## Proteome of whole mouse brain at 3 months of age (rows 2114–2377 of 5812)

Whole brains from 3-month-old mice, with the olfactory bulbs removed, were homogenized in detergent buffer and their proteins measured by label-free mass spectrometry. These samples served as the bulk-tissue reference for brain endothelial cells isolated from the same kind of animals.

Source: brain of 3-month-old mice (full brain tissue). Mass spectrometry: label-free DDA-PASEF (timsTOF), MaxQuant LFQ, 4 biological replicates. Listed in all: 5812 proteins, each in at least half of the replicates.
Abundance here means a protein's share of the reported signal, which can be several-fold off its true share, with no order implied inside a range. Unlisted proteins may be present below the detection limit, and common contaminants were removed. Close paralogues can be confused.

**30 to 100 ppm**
  Aarsd1 Alanyl-tRNA editing protein Aarsd1 [Q3THG9]
  Abca1 Phospholipid-transporting ATPase ABCA1 [P41233]
  Abca2 ATP-binding cassette sub-family A member 2 [P41234]
  Abhd16a Phosphatidylserine lipase ABHD16A [Q9Z1Q2]
  Acaca Acetyl-CoA carboxylase 1 [Q5SWU9]
  Acbd6 Acyl-CoA-binding domain-containing protein 6 [Q9D061]
  Ache Acetylcholinesterase [P21836]
  Acot2 Acyl-coenzyme A thioesterase 2, mitochondrial [Q9QYR9]
  Acsl1 Long-chain-fatty-acid--CoA ligase 1 [P41216]
  Adgrl3 Adhesion G protein-coupled receptor L3 [Q80TS3]
  Agpat1 1-acyl-sn-glycerol-3-phosphate acyltransferase alpha [O35083]
  Ajm1 Apical junction component 1 homolog [A2AJA9]
  Anapc2 Anaphase-promoting complex subunit 2 [Q8BZQ7]
  Anp32b Acidic leucine-rich nuclear phosphoprotein 32 family member B [Q9EST5]
  Aplp1 Amyloid beta precursor like protein 1 [Q03157]
  Aplp2 Amyloid beta precursor like protein 2 [Q06335]
  Apool MICOS complex subunit Mic27 [Q78IK4]
  Appl2 DCC-interacting protein 13-beta [Q8K3G9]
  Arcn1 Coatomer subunit delta [Q5XJY5]
  Arf4 ADP-ribosylation factor 4 [P61750]
  Arfip2 Arfaptin-2 [Q8K221]
  Ark2n Protein ARK2N [Q8BH50]
  Asl Argininosuccinate lyase [Q91YI0]
  Atl3 Atlastin-3 [Q91YH5]
  Atpaf1 ATP synthase mitochondrial F1 complex assembly factor 1 [Q811I0]
  Avl9 Late secretory pathway protein AVL9 homolog [Q80U56]
  B2m Beta-2-microglobulin [P01887]
  Bag5 BAG family molecular chaperone regulator 5 [Q8CI32]
  Bax Apoptosis regulator BAX [Q07813]
  Bles03 UPF0696 protein C11orf68 homolog [Q8VD62]
  Bola1 BolA-like protein 1 [Q9D8S9]
  Btbd8 BTB/POZ domain-containing protein 8 [D3YUB6]
  Bub3 Mitotic checkpoint protein BUB3 [Q9WVA3]
  Cadps2 Calcium-dependent secretion activator 2 [Q8BYR5]
  Camk1 Calcium/calmodulin-dependent protein kinase type 1 [Q91YS8]
  Camp Cathelicidin antimicrobial peptide [P51437]
  Capn5 Calpain-5 [O08688]
  Carmil2 Capping protein, Arp2/3 and myosin-I linker protein 2 [Q3V3V9]
  Cavin1 Caveolae-associated protein 1 [O54724]
  Cbr3 Carbonyl reductase [NADPH] 3 [Q8K354]
  Ccdc136 Coiled-coil domain-containing protein 136 [Q3TVA9]
  Ccdc6 Coiled-coil domain-containing protein 6 [D3YZP9]
  Ccsap Centriole, cilia and spindle-associated protein [Q8QZT2]
  Cdc16 Cell division cycle protein 16 homolog [Q8R349]
  Cept1 Choline/ethanolaminephosphotransferase 1 [Q8BGS7]
  Cers1 Ceramide synthase 1 [P27545]
  Chchd2 Coiled-coil-helix-coiled-coil-helix domain-containing protein 2 [Q9D1L0]
  Cisd3 CDGSH iron-sulfur domain-containing protein 3, mitochondrial [B1AR13]
  Cnpy2 Protein canopy homolog 2 [Q9QXT0]
  Comt Catechol O-methyltransferase [O88587]
  Coro7 Coronin-7 [Q9D2V7]
  Cox7a2l Cytochrome c oxidase subunit 7A2-like, mitochondrial [Q61387]
  Crbn Protein cereblon [Q8C7D2]
  Cyfip1 Cytoplasmic FMR1-interacting protein 1 [Q7TMB8]
  Cygb Cytoglobin [Q9CX80]
  Ddc Aromatic-L-amino-acid decarboxylase [O88533]
  Ddx3x/D1Pas1 ATP-dependent RNA helicase DDX3X [Q62167]
  Dek Protein DEK [Q7TNV0]
  Denr Density-regulated protein [Q9CQJ6]
  Dgke Diacylglycerol kinase epsilon [Q9R1C6]
  Dguok Deoxyguanosine kinase, mitochondrial [Q9QX60]
  Dhx15 ATP-dependent RNA helicase DHX15 [O35286]
  Dip2c Disco interacting protein 2 homolog C [E9PWR4]
  Dmd Dystrophin [P11531]
  Dnaja3 DnaJ homolog subfamily A member 3, mitochondrial [Q99M87]
  Dnajc9 DnaJ homolog subfamily C member 9 [Q91WN1]
  Efnb3 Ephrin-B3 [O35393]
  Efr3a Protein EFR3 homolog A [Q8BG67]
  Efr3b Protein EFR3 homolog B [Q6ZQ18]
  Eif4g2 Eukaryotic translation initiation factor 4 gamma 2 [Q62448]
  Eipr1 EARP and GARP complex-interacting protein 1 [Q8K0G5]
  Emc3 ER membrane protein complex subunit 3 [Q99KI3]
  Enah Protein enabled homolog [Q03173]
  Eps15 Epidermal growth factor receptor substrate 15 [P42567]
  Eps8 Epidermal growth factor receptor kinase substrate 8 [Q08509]
  Ergic1 Endoplasmic reticulum-Golgi intermediate compartment protein 1 [Q9DC16]
  Exoc4 Exocyst complex component 4 [O35382]
  Exoc7 Exocyst complex component 7 [O35250]
  Fam131b Protein FAM131B [Q3TY60]
  Fbxo41 F-box only protein 41 [Q6NS60]
  Flad1 FAD synthase [Q8R123]
  Flot2 Flotillin-2 [Q60634]
  Fn3krp Ketosamine-3-kinase [Q8K274]
  Fsd1 Fibronectin type III and SPRY domain-containing protein 1 [Q7TPM6]
  Gabrb2 Gamma-aminobutyric acid receptor subunit beta-2 [P63137]
  Gabrb3 Gamma-aminobutyric acid receptor subunit beta-3 [P63080]
  Gak Cyclin-G-associated kinase [Q99KY4]
  Galk1 Galactokinase [Q9R0N0]
  Gamt Guanidinoacetate N-methyltransferase [O35969]
  Gba2 Non-lysosomal glucosylceramidase [Q69ZF3]
  Gcn1 Stalled ribosome sensor GCN1 [E9PVA8]
  Gde1 Glycerophosphodiester phosphodiesterase 1 [Q9JL56]
  Gga1 ADP-ribosylation factor-binding protein GGA1 [Q8R0H9]
  Gldc Glycine dehydrogenase (decarboxylating), mitochondrial [Q91W43]
  Glg1 Golgi apparatus protein 1 [Q61543]
  Glyr1 Cytokine-like nuclear factor N-PAC [Q922P9]
  Gnl1 Guanine nucleotide-binding protein-like 1 [P36916]
  Grm1 Metabotropic glutamate receptor 1 [P97772]
  Gstk1 Glutathione S-transferase kappa 1 [Q9DCM2]
  Gtpbp1 GTP-binding protein 1 [O08582]
  Gucy1a2 Guanylate cyclase soluble subunit alpha-2 [F8VQK3]
  H1-0 Histone H1.0 [P10922]
  Hddc2 5'-deoxynucleotidase HDDC2 [Q3SXD3]
  Hectd1 E3 ubiquitin-protein ligase HECTD1 [Q69ZR2]
  Hectd3 E3 ubiquitin-protein ligase HECTD3 [Q3U487]
  Hectd4 HECT domain E3 ubiquitin protein ligase 4 [E9Q2E4]
  Herc4 Probable E3 ubiquitin-protein ligase HERC4 [Q6PAV2]
  Hint3 Adenosine 5'-monophosphoramidase HINT3 [Q9CPS6]
  Hip1r Huntingtin-interacting protein 1-related protein [Q9JKY5]
  Hmgcl Hydroxymethylglutaryl-CoA lyase, mitochondrial [P38060]
  Hnrnpr Heterogeneous nuclear ribonucleoprotein Q [Q8VHM5]
  Ilf3 Interleukin enhancer-binding factor 3 [Q9Z1X4]
  Inf2 Inverted formin-2 [Q0GNC1]
  Inpp5f Phosphatidylinositide phosphatase SAC2 [Q8CDA1]
  Iscu Iron-sulfur cluster assembly enzyme ISCU [Q9D7P6]
  Kcna1 Potassium voltage-gated channel subfamily A member 1 [P16388]
  Kcnc1 Voltage-gated potassium channel KCNC1 [P15388]
  Klhl22 Kelch-like protein 22 [Q99JN2]
  Lamtor3 Ragulator complex protein LAMTOR3 [O88653]
  Lcmt1 Leucine carboxyl methyltransferase 1 [A0A0U1RNF2]
  Limd2 LIM domain-containing protein 2 [Q8BGB5]
  Lmnb1 Lamin-B1 [P14733]
  Lynx1 Ly-6/neurotoxin-like protein 1 [P0DP60]
  Map7d2 MAP7 domain-containing protein 2 [A2AG50]
  Mat2b Methionine adenosyltransferase 2 subunit beta [Q99LB6]
  Mblac2 Acyl-coenzyme A thioesterase MBLAC2 [Q8BL86]
  Micu1 Calcium uptake protein 1, mitochondrial [Q8VCX5]
  Mix23 Protein MIX23 [Q8R3Q6]
  Mlec Malectin [Q6ZQI3]
  Mmut Methylmalonyl-CoA mutase, mitochondrial [P16332]
  Mpdu1 Mannose-P-dolichol utilization defect 1 protein [Q9R0Q9]
  Mrpl23 Large ribosomal subunit protein uL23m [O35972]
  Mrps11 Small ribosomal subunit protein uS11m [Q9DCA2]
  Mrps25 Small ribosomal subunit protein mS25 [Q9D125]
  Mtatp6 ATP synthase F(0) complex subunit a [P00848]
  Mtcl3 Microtubule cross-linking factor 3 [Q6NZL0]
  Mtor Serine/threonine-protein kinase mTOR [Q9JLN9]
  Mtss2 Protein MTSS 2 [Q6P9S0]
  Nacad NAC-alpha domain-containing protein 1 [Q5SWP3]
  Naga Alpha-N-acetylgalactosaminidase [Q9QWR8]
  Necab1 N-terminal EF-hand calcium-binding protein 1 [Q8BG18]
  Nedd4 E3 ubiquitin-protein ligase NEDD4 [P46935]
  Neo1 Neogenin [P97798]
  Nfs1 Cysteine desulfurase [Q9Z1J3]
  Nlgn3 Neuroligin-3 [Q8BYM5]
  Noct Nocturnin [O35710]
  Nova1 RNA-binding protein Nova-1 [Q9JKN6]
  Nploc4 Nuclear protein localization protein 4 homolog [P60670]
  Nrbp1 Nuclear receptor-binding protein [Q99J45]
  Nucb1 Nucleobindin-1 [Q02819]
  Nucks1 Nuclear ubiquitous casein and cyclin-dependent kinase substrate 1 [Q80XU3]
  Nudt11/Nudt10 Diphosphoinositol polyphosphate phosphohydrolase 3-beta [P0C028]
  Nudt12 NAD-capped RNA hydrolase NUDT12 [Q9DCN1]
  Nwd2 NACHT and WD repeat domain-containing protein 2 [Q6P5U7]
  Ocrl Inositol polyphosphate 5-phosphatase OCRL [Q6NVF0]
  Oga Protein O-GlcNAcase [Q9EQQ9]
  Ogfr Opioid growth factor receptor [Q99PG2]
  Opa3 Optic atrophy 3 protein homolog [Q505D7]
  Osbp Oxysterol-binding protein 1 [Q3B7Z2]
  Oscp1 Protein OSCP1 [Q8BHW2]
  Ostf1 Osteoclast-stimulating factor 1 [Q62422]
  Paip1 Polyadenylate-binding protein-interacting protein 1 [Q8VE62]
  Panx2 Pannexin-2 [Q6IMP4]
  Pck2 Phosphoenolpyruvate carboxykinase [GTP], mitochondrial [Q8BH04]
  Pdlim1 PDZ and LIM domain protein 1 [O70400]
  Pick1 PRKCA-binding protein [Q62083]
  Pkp4 Plakophilin-4 [Q68FH0]
  Pla2g12a Group XIIA secretory phospholipase A2 [Q9EPR2]
  Pnp Purine nucleoside phosphorylase [P23492]
  Pnpo Pyridoxine-5'-phosphate oxidase [Q91XF0]
  Ppp1r12a Protein phosphatase 1 regulatory subunit 12A [Q9DBR7]
  Prkcd Protein kinase C delta type [P28867]
  Prmt5 Protein arginine N-methyltransferase 5 [Q8CIG8]
  Ptk2 Focal adhesion kinase 1 [P34152]
  Ptpra Receptor-type tyrosine-protein phosphatase alpha [P18052]
  Q8C3W1 Uncharacterized protein C1orf198 homolog
  Rab11fip5 Rab11 family-interacting protein 5 [Q8R361]
  Rab22a Ras-related protein Rab-22A [P35285]
  Rab31 Ras-related protein Rab-31 [Q921E2]
  Rab8a Ras-related protein Rab-8A [P55258]
  Rabep1 Rab GTPase-binding effector protein 1 [O35551]
  Rabggta Geranylgeranyl transferase type-2 subunit alpha [Q9JHK4]
  Rac3 Ras-related C3 botulinum toxin substrate 3 [P60764]
  Ralgapa1 Ral GTPase-activating protein subunit alpha-1 [Q6GYP7]
  Rbm14 RNA-binding protein 14 [Q8C2Q3]
  Rer1 Protein RER1 [Q9CQU3]
  Rims1 Regulating synaptic membrane exocytosis protein 1 [Q99NE5]
  Rmdn1 Regulator of microtubule dynamics protein 1 [Q9DCV4]
  Rundc3a RUN domain-containing protein 3A [O08576]
  S100a10 Protein S100-A10 [P08207]
  S1pr1 Sphingosine 1-phosphate receptor 1 [O08530]
  Safb Scaffold attachment factor B1 [D3YXK2]
  Scarb2 Lysosome membrane protein 2 [O35114]
  Scfd1 Sec1 family domain-containing protein 1 [Q8BRF7]
  Sdcbp Syntenin-1 [O08992]
  Sec23ip SEC23-interacting protein [Q6NZC7]
  Selenom Selenoprotein M [Q8VHC3]
  Sf3b3 Splicing factor 3B subunit 3 [Q921M3]
  Sgsm1 Small G protein signaling modulator 1 [Q8BPQ7]
  Shank1 SH3 and multiple ankyrin repeat domains protein 1 [D3YZU1]
  Shank3 SH3 and multiple ankyrin repeat domains protein 3 [Q4ACU6]
  Shisa7 Protein shisa-7 [Q8C3Q5]
  Shroom2 Protein Shroom2 [A2ALU4]
  Sirt5 NAD-dependent protein deacylase sirtuin-5, mitochondrial [Q8K2C6]
  Skic8 Superkiller complex protein 8 [Q9ERF3]
  Skt Sickle tail protein [A2AQ25]
  Slc25a27 Mitochondrial uncoupling protein 4 [Q9D6D0]
  Slc44a2 Choline transporter-like protein 2 [Q8BY89]
  Slc7a14 Solute carrier family 7 member 14 [Q8BXR1]
  Slc9a6 Sodium/hydrogen exchanger 6 [A1L3P4]
  Smarcc2 SWI/SNF complex subunit SMARCC2 [Q6PDG5]
  Sms Spermine synthase [P97355]
  Snrnp70 U1 small nuclear ribonucleoprotein 70 kDa [Q62376]
  Src Proto-oncogene tyrosine-protein kinase Src [P05480]
  Srp14 Signal recognition particle 14 kDa protein [P16254]
  Srsf5 Serine/arginine-rich splicing factor 5 [O35326]
  Srsf7 Serine/arginine-rich splicing factor 7 [Q8BL97]
  Strn3 Striatin-3 [Q9ERG2]
  Strn4 Striatin-4 [P58404]
  Stub1 E3 ubiquitin-protein ligase CHIP [Q9WUD1]
  Stxbp5 Syntaxin-binding protein 5 [Q8K400]
  Sub1 Activated RNA polymerase II transcriptional coactivator p15 [P11031]
  Sv2c Synaptic vesicle glycoprotein 2C [Q69ZS6]
  Svip Small VCP/p97-interacting protein [Q3UZP4]
  Syap1 Synapse-associated protein 1 [Q9D5V6]
  Tacc2 Transforming acidic coiled-coil-containing protein 2 [Q9JJG0]
  Tagln Transgelin [P37804]
  Tagln2 Transgelin-2 [Q9WVA4]
  Tanc2 Protein TANC2 [A2A690]
  Tbcd Tubulin-specific chaperone D [Q8BYA0]
  Tcea1 Transcription elongation factor A protein 1 [P10711]
  Tdrd7 Tudor domain-containing protein 7 [Q8K1H1]
  Tgfbrap1 Transforming growth factor-beta receptor-associated protein 1 [Q3UR70]
  Timm22 Mitochondrial import inner membrane translocase subunit Tim22 [Q9CQ85]
  Timm23 Mitochondrial import inner membrane translocase subunit Tim23 [Q9WTQ8]
  Timm44 Mitochondrial import inner membrane translocase subunit TIM44 [O35857]
  Tmed4 Transmembrane emp24 domain-containing protein 4 [Q8R1V4]
  Tmed7 Transmembrane emp24 domain-containing protein 7 [D3YZZ5]
  Tmx1 Thioredoxin-related transmembrane protein 1 [Q8VBT0]
  Tnc Tenascin [Q80YX1]
  Tnpo3 Transportin-3 [Q6P2B1]
  Tor1aip1 Torsin-1A-interacting protein 1 [Q921T2]
  Tubb6 Tubulin beta-6 chain [Q922F4]
  Txndc5 Thioredoxin domain-containing protein 5 [Q91W90]
  Uba2 SUMO-activating enzyme subunit 2 [Q9Z1F9]
  Ube2i SUMO-conjugating enzyme UBC9 [P63280]
  Ube3a Ubiquitin-protein ligase E3A [O08759]
  Ube3b Ubiquitin-protein ligase E3B [Q9ES34]
  Ubfd1 Ubiquitin domain-containing protein UBFD1 [Q78JW9]
  Ubl4a Ubiquitin-like protein 4A [P21126]
  Ufc1 Ubiquitin-fold modifier-conjugating enzyme 1 [Q9CR09]
  Upf1 Regulator of nonsense transcripts 1 [Q9EPU0]
  Vamp4 Vesicle-associated membrane protein 4 [O70480]
  Vps13a Intermembrane lipid transfer protein VPS13A [Q5H8C4]
  Vps25 Vacuolar protein-sorting-associated protein 25 [Q9CQ80]
  Vps26c Vacuolar protein sorting-associated protein 26C [O35075]
  Vps37c Vacuolar protein sorting-associated protein 37C [Q8R105]
  Vti1b Vesicle transport through interaction with t-SNAREs homolog 1B [O88384]
  Wasl Actin nucleation-promoting factor WASL [Q91YD9]
  Wdr13 WD repeat-containing protein 13 [Q91V09]
  Wdr26 WD repeat-containing protein 26 [Q8C6G8]
  Wdr82 WD repeat-containing protein 82 [Q8BFQ4]
  Wfs1 Wolframin [P56695]
  Wipi2 WD repeat domain phosphoinositide-interacting protein 2 [Q80W47]